**Hydroxyacylglutathione hydrolase, mitochondrial (HAGH), Homo sapiens [Q16775] (entries 1 to 241 of 964)**

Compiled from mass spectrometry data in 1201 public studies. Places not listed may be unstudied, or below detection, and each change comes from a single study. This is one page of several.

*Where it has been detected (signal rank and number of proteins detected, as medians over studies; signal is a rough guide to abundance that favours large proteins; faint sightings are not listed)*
* reticulocytes  no. 100 of 1200 (1 study)
* skull bone marrow  no. 230 of 4300 (1 study)
* metastatic pancreatic ductal adenocarcinoma tumor  no. 330 of 7000 (1 study)
* pelvis bone marrow  no. 300 of 5500 (1 study)
* bone marrow reticulocytes  no. 200 of 1700 (1 study)
* stem cell-derived islets  no. 320 of 4700 (1 study)
* cerebral cortex  no. 370 of 5500 (5 studies, 190 to 540)
* CA1 region of hippocampus  no. 400 of 5300 (1 study)
* brainstem  no. 350 of 4000 (1 study)
* OPM-2 cells  no. 500 of 8100 (1 study)
* red blood cells  no. 120 of 480 (8 studies, middle half 100 to 150)
* vertebra bone marrow  no. 420 of 5400 (1 study)
* liver  no. 390 of 4700 (21 studies, middle half 340 to 600)
* pelvis  no. 420 of 5400 (1 study)
* primary hepatocytes  no. 400 of 4900 (3 studies, 370 to 440)
* left atrium  no. 420 of 5300 (1 study)
* thrombus  no. 250 of 1800 (2 studies, 210 to 280)
* dorsolateral prefrontal cortex  no. 320 of 2800 (1 study)
* hepatocytes  no. 360 of 3500 (7 studies, 280 to 570)
* soleus muscle  no. 420 of 4700 (2 studies, 400 to 430)
* brain  no. 420 of 4700 (5 studies, 340 to 810)
* type 2 skeletal muscle fibers  no. 280 of 1900 (1 study)
* motor cortex  no. 350 of 3000 (1 study)
* Purkinje cells  no. 370 of 3400 (1 study)
* vertebra  no. 490 of 5700 (1 study)
* hippocampus  no. 420 of 4100 (4 studies, 350 to 620)
* entorhinal cortex  no. 460 of 4800 (1 study)
* right atrium  no. 480 of 5200 (2 studies, 430 to 530)
* neurons  no. 510 of 5800 (1 study)
* perirhinal cortex  no. 480 of 4900 (1 study)
* left ventricle  no. 490 of 5000 (5 studies, 370 to 850)
* interventricular septum  no. 520 of 5400 (1 study)
* head and neck squamous cell carcinoma tumor  no. 680 of 9200 (1 study)
* lymph node perfusate  no. 280 of 1500 (1 study)
* amygdala  no. 300 of 1700 (1 study)
* skeletal muscle interstitial fluid  no. 150 of 380 (1 study)
* myocardium  no. 410 of 2800 (1 study)
* double-positive cells  no. 590 of 5800 (1 study)
* dentate gyrus  no. 560 of 4900 (1 study)
* bile  no. 360 of 2000 (2 studies, 320 to 410)
* skeletal muscle fibers  no. 420 of 2400 (5 studies, 300 to 1200)
* type 1 skeletal muscle fibers  no. 370 of 1900 (1 study)
* skeletal muscle  no. 400 of 2100 (17 studies, middle half 330 to 510)
* mural thrombus  no. 360 of 1700 (1 study)
* subcutaneous adipose tissue  no. 490 of 3100 (4 studies, 450 to 890)
* muscle-tendon tissue  no. 480 of 3000 (1 study)
* MD55A3 cells  no. 780 of 7700 (1 study)
* cerebellar cortex  no. 350 of 1500 (1 study)
* premotor cortex  no. 560 of 3700 (1 study)
* infected red blood cells (Plasmodium falciparum with Homo sapiens)  no. 400 of 1900 (1 study)
* TT cells  no. 830 of 8100 (1 study)
* blood  no. 290 of 950 (3 studies, 170 to 300)
* frontal cortex  no. 580 of 3500 (6 studies, 320 to 650)
* cerebellum  no. 600 of 3700 (5 studies, 380 to 830)
* heart  no. 520 of 2800 (5 studies, 450 to 1800)
* sensorimotor cortex  no. 570 of 3200 (1 study)
* left ventricle myocardium  no. 520 of 2700 (3 studies, 350 to 630)
* olfactory bulb  no. 560 of 3000 (2 studies, 410 to 710)
* OV81.2 cells  no. 880 of 7200 (1 study)
* iPSC-derived neurons  no. 860 of 6900 (5 studies, 470 to 3000)
* kidney  no. 540 of 2700 (8 studies, middle half 440 to 760)
* hepatocyte spheroids  no. 600 of 3200 (3 studies, 440 to 640)
* middle temporal gyrus  no. 610 of 3200 (1 study)
* adrenal gland  no. 860 of 6300 (3 studies, 300 to 1400)
* C3A cells  no. 630 of 3400 (1 study)
* right ventricle myocardium  no. 560 of 2600 (1 study)
* kidney cortex  no. 750 of 4600 (2 studies, 590 to 910)
* occipital cortex  no. 680 of 3800 (1 study)
* heart left ventricle  no. 610 of 3100 (5 studies, 400 to 950)
* medulla oblongata  no. 600 of 2900 (1 study)
* differentiated neurons  no. 650 of 3200 (1 study)
* substantia nigra  no. 800 of 4800 (3 studies, 550 to 1100)
* exocrine pancreas  no. 880 of 5800 (2 studies, 730 to 1000)
* Jurkat cells  no. 880 of 5600 (19 studies, middle half 830 to 1500)
* skull  no. 760 of 4200 (2 studies, 430 to 1100)
* hippocampal graft (Homo sapiens with Mus musculus)  no. 1000 of 7600 (1 study)
* blood outgrowth endothelial cells  no. 1100 of 8300 (1 study)
* Merkel cell carcinoma xenograft tumor (Homo sapiens with Mus musculus)  no. 1200 of 11000 (1 study)
* skin-derived mast cells  no. 760 of 4100 (1 study)
* telencephalic organoids  no. 930 of 5900 (1 study)
* fibroblasts (Homo sapiens with human cytomegalovirus)  no. 990 of 6600 (1 study)
* iPSC-derived midbrain dopaminergic neurons  no. 1000 of 6800 (2 studies, 980 to 1000)
* bone marrow plasma cells  no. 860 of 4900 (2 studies, 850 to 870)
* drain fluid  no. 470 of 1500 (1 study)
* temporal lobe  no. 760 of 3800 (1 study)
* kidney tubulointerstitium  no. 1000 of 6800 (1 study)
* lens  no. 370 of 880 (2 studies, 280 to 470)
* liver spheroids  no. 980 of 5900 (1 study)
* meninges  no. 680 of 2800 (2 studies, 570 to 780)
* medulloblastoma tumor  no. 1200 of 8300 (1 study)
* cardiac endothelial cells  no. 1200 of 8400 (1 study)
* infrarenal aorta  no. 620 of 2300 (1 study)
* mitral valve  no. 700 of 3000 (1 study)
* white matter  no. 660 of 2600 (5 studies, 370 to 1400)
* NCI-H660 cells  no. 1300 of 9500 (1 study)
* lung endothelial cells  no. 1200 of 8500 (1 study)
* liver endothelial cells  no. 1200 of 8400 (1 study)
* glomeruli  no. 850 of 4000 (2 studies, 510 to 1200)
* pancreatic β-like cell spheroids  no. 660 of 2400 (1 study)
* B cells  no. 900 of 4400 (2 studies, 860 to 930)
* LP-1 cells  no. 1200 of 8100 (1 study)
* kidney endothelial cells  no. 1300 of 8500 (1 study)
* PEO1 cells  no. 1100 of 6300 (1 study)
* pancreatic neuroendocrine neoplasm  no. 1200 of 7000 (1 study)
* left atrial appendage  no. 660 of 2200 (1 study)
* seminal vesicle  no. 610 of 1800 (1 study)
* ABC-1 cells  no. 820 of 3300 (1 study)
* olfactory mucosa  no. 830 of 3300 (1 study)
* parietal cortex  no. 880 of 3700 (1 study)
* HepAD38 cells  no. 970 of 4400 (1 study)
* pheochromocytoma cells  no. 890 of 3600 (1 study)
* pancreas  no. 1000 of 4500 (5 studies, 910 to 1400)
* UPMM3 cells  no. 850 of 3200 (1 study)
* microglia  no. 1300 of 7200 (1 study)
* aortic valve  no. 940 of 3800 (1 study)
* trigeminal ganglion  no. 730 of 2300 (1 study)
* T-REx-293 cells  no. 1300 of 7100 (2 studies, 1200 to 1300)
* iPSC-derived cortical neurons  no. 1100 of 5500 (2 studies, 800 to 1500)
* OVCAR-3 cells  no. 1500 of 8700 (2 studies, 1000 to 1900)
* COR-L24 cells  no. 1400 of 8500 (1 study)
* mammary epithelial and breast cancer cell lines  no. 1000 of 4300 (1 study)
* HEK293A cells  no. 1000 of 4400 (1 study)
* LNCaP cells  no. 1100 of 5000 (8 studies, middle half 900 to 1300)
* paraganglioma  no. 930 of 3500 (1 study)
* sperm  no. 810 of 2600 (9 studies, middle half 560 to 1100)
* low-grade serous ovarian carcinoma cell lines  no. 1200 of 5500 (1 study)
* pancreatic islets  no. 1100 of 4700 (3 studies, 990 to 1600)
* surgical drain fluid  no. 660 of 1700 (1 study)
* pancreatic cancer cell lines  no. 950 of 3500 (1 study)
* liver metastasis  no. 1400 of 7000 (1 study)
* retina  no. 1000 of 4100 (2 studies, 820 to 1300)
* HFFF2 cells (Homo sapiens with Human betaherpesvirus 5)  no. 1300 of 6800 (1 study)
* nasal epithelium ALI culture  no. 1100 of 4300 (1 study)
* prefrontal cortex  no. 670 of 1600 (3 studies, 220 to 1200)
* anterior lens capsule  no. 1200 of 5500 (1 study)
* colon submucosa/wall  no. 910 of 3000 (1 study)
* jejunal enterocytes  no. 1300 of 6200 (1 study)
* lymphoma cell lines  no. 1600 of 9100 (1 study)
* induced neurons  no. 1300 of 5900 (5 studies, 460 to 1500)
* colon  no. 1100 of 4400 (6 studies, 970 to 2400)
* brain endothelial cells  no. 1600 of 8500 (1 study)
* cardiac fibroblasts  no. 1100 of 3900 (1 study)
* prostate cancer organoids  no. 1400 of 7100 (1 study)
* granulosa cells  no. 1100 of 4000 (4 studies, 900 to 1100)
* nasal epithelium ALI culture (Homo sapiens with Severe acute respiratory syndrome coronavirus 2)  no. 1100 of 4300 (1 study)
* iPSC-derived myoblasts  no. 1300 of 5700 (1 study)
* HepaRG cells  no. 820 of 2200 (3 studies, 610 to 950)
* naive T cells  no. 1300 of 5400 (1 study)
* Ewing sarcoma cells  no. 1500 of 7300 (1 study)
* cardiac organoids  no. 1300 of 5200 (2 studies, 920 to 1600)
* iPSC-derived microglia  no. 1200 of 4800 (4 studies, 1000 to 2100)
* glioblastoma primary cells  no. 1000 of 3200 (1 study)
* metastatic tumor  no. 810 of 2100 (1 study)
* thoracic aorta  no. 1500 of 6800 (1 study)
* medulloblastoma  no. 1600 of 7700 (2 studies, 1100 to 2000)
* femoral artery  no. 1100 of 3600 (1 study)
* carotid atherosclerotic plaque  no. 990 of 3000 (2 studies, 530 to 1500)
* retinal pigment epithelium  no. 1500 of 7100 (1 study)
* KURAMOCHI cells  no. 1300 of 5100 (1 study)
* SU-DIPGXIII cells  no. 930 of 2600 (1 study)
* mammary xenograft tumor (Homo sapiens with Mus musculus)  no. 1700 of 8100 (1 study)
* Hs68 cells  no. 620 of 1200 (1 study)
* meningioma  no. 850 of 2100 (1 study)
* coronary artery  no. 550 of 880 (1 study)
* sonicate fluid  no. 800 of 1900 (2 studies, 310 to 1300)
* visceral adipose tissue  no. 880 of 2300 (3 studies, 500 to 960)
* cervical squamous cell carcinoma cells  no. 1500 of 6300 (1 study)
* neural retina  no. 530 of 810 (1 study)
* iPSC-derived dopaminergic neurons  no. 1700 of 8800 (1 study)
* NB1 cells  no. 1700 of 8300 (2 studies, 1500 to 1900)
* cerebral organoids  no. 1400 of 5700 (8 studies, middle half 1200 to 2200)
* pluripotent stem cell-derived neurons  no. 1200 of 4100 (1 study)
* cultured adipocytes  no. 1500 of 6000 (1 study)
* glomerulus  no. 810 of 1800 (4 studies, 720 to 1100)
* occipital artery  no. 1200 of 4200 (1 study)
* MM.1S cells  no. 1400 of 5600 (8 studies, middle half 1200 to 1900)
* thyroid gland  no. 1200 of 4100 (2 studies, 1200 to 1300)
* QBI-293 cells  no. 1600 of 7000 (1 study)
* bronchial epithelial cells (Homo sapiens with Severe acute respiratory syndrome coronavirus 2)  no. 1400 of 5400 (1 study)
* bronchial epithelial cells  no. 1300 of 4600 (2 studies, 1100 to 1500)
* UPMM2 cells  no. 1000 of 3000 (1 study)
* platelets  no. 1100 of 3500 (5 studies, 820 to 2300)
* memory T cells  no. 1400 of 5500 (1 study)
* endothelial colony forming cells  no. 1800 of 8300 (1 study)
* iPSC-derived cardiomyocytes  no. 1500 of 6000 (7 studies, 930 to 3200)
* PNT1A cells  no. 1400 of 5300 (1 study)
* lung adenocarcinoma cells  no. 1600 of 7100 (2 studies, 1500 to 1700)
* coronary artery endothelial cells  no. 1200 of 3900 (4 studies, 1000 to 1500)
* carotid artery  no. 910 of 2200 (1 study)
* bronchial epithelial cells (Homo sapiens with Severe acute respiratory syndrome-related coronavirus)  no. 1400 of 5400 (1 study)
* limbal epithelial stem cells  no. 1300 of 4100 (1 study)
* articular chondrocytes  no. 1700 of 7200 (1 study)
* SK-MEL-2 cells  no. 1600 of 6600 (1 study)
* SK-MEL-28 cells  no. 2000 of 11000 (1 study)
* MRC-5 cells (Homo sapiens with Simian adenovirus Y25 with Severe acute respiratory syndrome coronavirus 2)  no. 1500 of 5900 (1 study)
* right atrial appendage  no. 1200 of 3900 (1 study)
* RERF-LC-KJ cells  no. 1100 of 3300 (1 study)
* iPSC-derived macrophages  no. 1300 of 4500 (4 studies, 620 to 2500)
* pancreatic tumor  no. 1400 of 5100 (4 studies, 1200 to 4600)
* temporal cortex  no. 1400 of 4800 (2 studies, 1200 to 1600)
* myoblasts (Homo sapiens with Zika virus)  no. 1100 of 3300 (1 study)
* PC-3 cells  no. 1600 of 6400 (9 studies, middle half 1500 to 2200)
* HepG2 cells  no. 1600 of 6200 (19 studies, middle half 1100 to 1900)
* OV231 cells  no. 1700 of 7200 (1 study)
* choroid plexus organoids  no. 1600 of 6300 (1 study)
* leukemic stem/progenitor cells  no. 1800 of 7800 (1 study)
* myoblasts  no. 1200 of 3400 (1 study)
* LGG275 astrocytoma cells  no. 1500 of 5300 (1 study)
* induced regulatory T cells  no. 1200 of 3500 (1 study)
* HEK293T cells (Homo sapiens with Severe acute respiratory syndrome coronavirus 2)  no. 1500 of 5200 (1 study)
* mesenchymal stem cells  no. 1600 of 6300 (3 studies, 1500 to 4100)
* monocyte-derived macrophages  no. 1500 of 5000 (8 studies, middle half 1200 to 1900)
* HMy2.C1R cells  no. 1800 of 7700 (1 study)
* WI-38 cells  no. 1100 of 2500 (1 study)
* Flp-In T-REx 293 cells  no. 1900 of 8300 (1 study)
* aortic smooth muscle cells  no. 1500 of 5300 (1 study)
* 22Rv1 cells  no. 1500 of 5100 (9 studies, middle half 1200 to 1700)
* alveolar type 2 epithelial cells  no. 1100 of 2600 (1 study)
* SNU-387 cells  no. 1700 of 6300 (2 studies, 1300 to 2000)
* HEK293 Flp-In cells  no. 1900 of 8400 (1 study)
* BE(2)-C cells  no. 1600 of 5400 (2 studies, 1500 to 1700)
* neutrophils  no. 1200 of 3100 (4 studies, 790 to 1700)
* NLF cells  no. 1300 of 3600 (1 study)
* cortical neurons  no. 990 of 2200 (1 study)
* MCF7 and T47D cells  no. 1800 of 7400 (1 study)
* induced hepatocytes  no. 1600 of 5900 (1 study)
* synovial fibroblasts  no. 1700 of 6000 (1 study)
* OVCAR-8 cells  no. 1700 of 6000 (3 studies, 1500 to 2900)
* U-87 MG cells  no. 1900 of 7400 (3 studies, 1700 to 5300)
* monocyte-derived dendritic cells  no. 1000 of 2100 (1 study)
* testis  no. 1400 of 3900 (2 studies, 1300 to 1400)
* MFM223 and MDA-MB-231 cells  no. 1800 of 6900 (1 study)
* high-grade glioma  no. 1300 of 3500 (2 studies)
* macrophages  no. 1400 of 3900 (1 study)
* KMS-34 cells  no. 1500 of 4700 (1 study)
* luminal progenitor cells  no. 1700 of 5800 (1 study)
* NBL-S cells  no. 1400 of 3900 (1 study)
* synovial membrane  no. 1900 of 7000 (1 study)
* SK-N-BE(2) cells  no. 1800 of 6600 (2 studies, 1500 to 2100)
* bone marrow stromal cells  no. 1200 of 2800 (2 studies, 680 to 1700)
* A549 cells (Homo sapiens with Severe acute respiratory syndrome coronavirus 2)  no. 1500 of 4500 (3 studies, 1400 to 1900)